Rattus norvegicus Arhgap18 – Rho GTPase activating protein 18

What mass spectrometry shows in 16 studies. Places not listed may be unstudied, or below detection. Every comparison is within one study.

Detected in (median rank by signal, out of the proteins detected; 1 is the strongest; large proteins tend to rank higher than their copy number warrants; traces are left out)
  urine — no. 810 of 1900 (1 study)
  cardiomyocytes — no. 1500 of 5500 (1 study)
  left atrium — no. 2500 of 5600 (1 study)
  kidney — no. 3100 of 7600 (2 studies, 3000 to 3100)
  right atrium — no. 2700 of 5700 (1 study)
  kidney tubules — no. 2800 of 5900 (1 study)
  heart left ventricle — no. 2200 of 3300 (1 study)
  right ventricle — no. 2900 of 5300 (1 study)
  left ventricle — no. 2900 of 5400 (1 study)
  heart — no. 2700 of 4600 (5 studies, 2700 to 2900)
  Sertoli cells — no. 2800 of 4400 (1 study)
  INS-1E cells — no. 4800 of 10000 (1 study)
  NR8383 cells — no. 3800 of 6000 (1 study)
  glomerulus — no. 3800 of 6200 (1 study)
  neurointermediate lobe of pituitary — no. 4300 of 7400 (2 studies, 4100 to 4500)
  primitive heart tube — no. 4700 of 7100 (1 study)
  heart primordium — no. 4900 of 7200 (1 study)

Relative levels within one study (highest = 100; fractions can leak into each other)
  fractions of INS-1E cells: cytoplasm 100, whole 29, nucleus 5, membranes 3

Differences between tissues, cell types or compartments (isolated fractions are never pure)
  cytoplasm vs total lysate [Rattus norvegicus INS-1E cells]: 2.3-fold higher (n=3)
  membrane fraction vs total lysate [Rattus norvegicus INS-1E cells]: 9.9-fold lower (n=3)
  nucleus vs total lysate [Rattus norvegicus INS-1E cells]: 6.1-fold lower (n=3)